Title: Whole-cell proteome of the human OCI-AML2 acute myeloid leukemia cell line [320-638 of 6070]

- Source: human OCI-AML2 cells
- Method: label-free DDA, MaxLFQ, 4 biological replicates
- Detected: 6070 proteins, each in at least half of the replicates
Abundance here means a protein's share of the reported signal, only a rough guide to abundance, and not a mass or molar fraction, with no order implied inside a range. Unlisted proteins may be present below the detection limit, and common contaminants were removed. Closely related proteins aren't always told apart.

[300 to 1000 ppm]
- ABCB10
- ABCE1
- ABCF1
- ACADVL
- ACIN1
- ACO2
- ACTR2
- ADAR
- ADK
- ADSS2
- AHSA1
- ALDH18A1
- ALYREF
- ANP32B
- ANP32E
- ANXA2/ANXA2P2
- AP1B1
- ARF1
- ARHGAP1
- ARHGEF2
- ARPC2
- ARPC3
- ARPC4
- ARPC5
- ATP2A2
- ATP5PB
- ATP5PD
- ATP6V1A
- ATP6V1B2
- B2M
- BANF1
- BCAP31
- BCLAF1
- BTF3
- CACYBP
- CAND1
- CAPRIN1
- CAPZA1
- CCAR2
- CD44
- CDC37
- CDC42
- CHCHD3
- CHD4
- CKAP4
- CNBP
- CNPY3
- COPB1
- COPB2
- COPG1
- CORO7
- COTL1
- COX4I1
- COX5A
- CSDE1
- CTPS1
- CYC1
- CYRIB
- DBI
- DBNL
- DDB1
- DDOST
- DDX1
- DDX17
- DHX15
- DIAPH1
- DLD
- DNAJA1
- DNMT1
- DOCK8
- EFTUD2
- EIF2S1
- EIF2S2
- EIF2S3/EIF2S3B
- EIF3B
- EIF3D
- EIF3E
- EIF3G
- EIF3I
- EIF3L
- EIF4A3
- EIF4B
- EIF4H
- EIF5B
- ELAVL1
- EPB41L2
- ERH
- ERP44
- ESYT1
- FBL
- FEN1
- FKBP3
- FMC1/LUC7L2
- G3BP1
- G3BP2
- G6PD
- GARS1
- GLO1
- GLOD4
- GLUD1
- GNAI2
- GOT2
- GPX1
- GRB2
- GRK2
- GRPEL1
- GSN
- GSPT1
- GSTO1
- GTF2I
- H3-7
- HADH
- HADHA
- HADHB
- HDGF
- HDLBP
- HMGA1
- HMGN3
- HNRNPAB
- HNRNPDL
- HNRNPUL1
- HNRNPUL2
- HP1BP3
- HSD17B4
- HSPA1A
- HSPA4L
- HUWE1
- IARS2
- IDH1
- IDH3A
- ILF2
- INPP5D
- IPO4
- IPO5
- IPO7
- IQGAP2
- IRF2BP2
- ITGAL
- KARS1
- KHDRBS1
- KIF5B
- KPNA2
- KTN1
- LAP3
- LARP1
- LARS1
- LASP1
- LBR
- LRRC59
- LTA4H
- MACF1
- MAN2B1
- MAP4
- MAPRE1
- MARS1
- MAT2A
- MNDA
- MTDH
- MTPN
- MYL12A
- MYO18A
- MYO1F
- MYO1G
- NAA15
- NAP1L1
- NARS1
- NCAPD2
- NNT
- NOLC1
- NOP56
- NOP58
- NPEPPS
- NUCB2
- NUP210
- NUP93
- OLA1
- PDCD4
- PDLIM1
- PFAS
- PFKL
- PFKP
- PGM2
- PHB2
- PLIN3
- PNN
- PNP
- PPM1G
- PPP1CA
- PREP
- PRMT1
- PRPF19
- PRRC2C
- PSMA1
- PSMA5
- PSMA6
- PSMA7
- PSMC1
- PSMC2
- PSMC4
- PSMD1
- PSMD11
- PSME1
- PYCARD
- QARS1
- RAB1A
- RAB7A
- RAD23B
- RALY
- RANBP2
- RANGAP1
- RAP1B/RAP1BL
- RARS1
- RBBP7
- RBM14
- RCSD1
- RPL13A
- RPL14
- RPL18A
- RPL21
- RPL23
- RPL27
- RPL28
- RPL29
- RPL30
- RPL31
- RPL32
- RPL34
- RPL9
- RPN2
- RPS15
- RPS15A
- RPS16
- RPS21
- RPS23
- RPS26/RPS26P11
- RPS27
- RPS28
- RRBP1
- RSL1D1
- RTCB
- RUVBL1
- RUVBL2
- S100A8
- SAFB2
- SAMHD1
- SDHA
- SERPINB1
- SERPINB8
- SF3A1
- SF3A3
- SF3B2
- SF3B3
- SKP1
- SLC25A3
- SLC3A2
- SMARCA5
- SMC1A
- SMC2
- SMC3
- SMC4
- SNRNP70
- SNRPD2
- SP100
- SPTAN1
- SPTBN1
- SRP14
- SRRM2
- SRRT
- SRSF2
- SRSF6
- SRSF7
- SSRP1
- ST13/ST13P5
- STRAP
- SUB1
- SUMO2
- SYK
- TARS1
- TBCA
- TCOF1
- TFRC
- THRAP3
- TMPO
- TNPO1
- TOP2A
- TOP2B
- TOR1AIP1
- TPP2
- TPT1
- TRAP1
- TRIM25
- TTLL12
- TUBB8/TUBB8B
- TXNDC5
- U2AF1
- U2AF2
- UBA2
- UBE2I
- UBE2L3
- UBE2N
- UBR4
- UGGT1
- UHRF1
- UQCRC1
- UQCRC2
- USP5
- VAMP8
- VAPA
- VASP
- VCL
- VDAC2
- VDAC3
- VPS35
- WARS1
- XPO1
- XPO5
- YARS1
- YWHAH
- YWHAQ